Dihydrobiopterin

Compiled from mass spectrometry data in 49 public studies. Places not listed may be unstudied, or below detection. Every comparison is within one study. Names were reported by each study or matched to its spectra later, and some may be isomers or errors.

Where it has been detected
• urine (Homo sapiens)  8 studies
• liver (Mus musculus)  8 studies
• blood serum (Mus musculus)  5 studies
• blood plasma (Mus musculus)  3 studies
• feces (Homo sapiens)  2 studies
• kidney (Mus musculus)  2 studies
• whole animal (Caenorhabditis elegans)  1 study
• cultured cells (Chlorogloeopsis fritschii)  1 study
• cultured cells (Desmonostoc sp. PCC 7906)  1 study
• liver (Homo sapiens)  1 study
• left ventricle (Homo sapiens)  1 study
• HEK293 cells (Homo sapiens)  1 study
• HEK293T cells (Homo sapiens)  1 study
• clear cell renal cell carcinoma (Homo sapiens)  1 study
• kidney (Homo sapiens)  1 study
• pancreatic islets (Mus musculus)  1 study
• placenta (Mus musculus)  1 study
• lung (Mus musculus)  1 study
• feces (Mus musculus)  1 study
• small intestine contents (Mus musculus)  1 study
• blood plasma (Mus musculus with Plasmodium chabaudi)  1 study
• cecum (Mus musculus with Escherichia coli)  1 study
• cecum (Mus musculus)  1 study
• cecum (Mus musculus with microbial community)  1 study
• intestinal epithelial cells (Mus musculus)  1 study
• Fh1fl/fl cells (Mus musculus)  1 study
• Fh1-/- cells (Mus musculus)  1 study
• colon contents (Mus musculus)  1 study
• small intestine (Mus musculus)  1 study
• cecal contents (Mus musculus)  1 study
• colon mucosa (Mus musculus)  1 study
• stomach contents (Mus musculus)  1 study
• proximal small intestine contents (Mus musculus)  1 study
• mid small intestine contents (Mus musculus)  1 study
• distal small intestine contents (Mus musculus)  1 study
• brain (Mus musculus)  1 study
• extensor digitorum longus muscle (Mus musculus)  1 study
• soleus muscle (Mus musculus)  1 study
• cultured cells (Nostoc punctiforme)  1 study
• cultured cells (Synechococcus elongatus)  1 study
• cultured cells (Trichormus variabilis)  1 study
• cultured cells (Trypanosoma brucei brucei)  1 study
• small intestine contents (microbial community with Mus musculus)  1 study

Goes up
• Plasmodium chabaudi infection vs uninfected, in plasma of female NZO/HILtJ mice: 1.6× (n=10)
• streptomycin treatment vs untreated, in cecal contents of adult C57BL/6 mice: quantified only in Cecum streptomycin (n=4)
• amoxicillin vs vehicle, in luminal contents of the cecum of C57BL/6 mice: 3.4× (n=6)
• 14SM colonization vs germ-free, both on fiber-free diet, in cecal contents of BALB/c mice colonized with a 14-member synthetic human gut microbiota vs cecal contents of germ-free BALB/c mice: 2.1× (n=4)
• 14SM colonization vs germ-free, both on fiber-rich diet, in cecal contents of BALB/c mice colonized with a 14-member synthetic human gut microbiota vs cecal contents of germ-free BALB/c mice: 1.9× (n=4)
• amoxicillin vs vehicle, in luminal contents of the colon of C57BL/6 mice: 2.7× (n=5)
• high-fat diet with 1.5% BHA vs high-fat diet alone, in liver of adult male and female C57BL/6J mice: 1.8× (n=14)
• amoxicillin vs vehicle, in luminal contents of the mid small intestine of C57BL/6 mice: 2.6× (n=6)
• fasting for 4 hours vs fed ad libitum, in whole Caenorhabditis elegans worms: 2.1× (n=3)

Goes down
• MIPS15 (1 µM, 5 h) vs DMSO, in cultured bloodstream-form Trypanosoma brucei brucei strain 427 cells: 3.2× (n=4)